**Mlana (Melan-A), Mus musculus [Q2TA50]**

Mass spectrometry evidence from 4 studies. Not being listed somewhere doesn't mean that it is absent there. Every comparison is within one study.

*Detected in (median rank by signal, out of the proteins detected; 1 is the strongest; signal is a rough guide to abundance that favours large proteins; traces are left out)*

• cancer-associated fibroblasts; rank 900 of 5500 (1 study)

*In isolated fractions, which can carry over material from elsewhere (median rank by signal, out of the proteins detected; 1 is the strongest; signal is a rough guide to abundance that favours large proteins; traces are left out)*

• B16-F1R2 cells, extracellular vesicles; rank 5 of 1500 (1 study)
• B16-F1 cells, extracellular vesicles; rank 7 of 1500 (1 study)
• B16-F10 cells, extracellular vesicles; rank 12 of 1400 (2 studies, 8 to 15)
• Melan-A cells, extracellular vesicles; rank 25 of 830 (1 study)
• cancer-associated fibroblasts, culture medium; rank 1000 of 3400 (1 study)

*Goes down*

• allograft tumors of mouse melanoma cells grown in C57BL/6 mice; Ndufs4 knockout vs non-targeting control: 1.9x (n=4)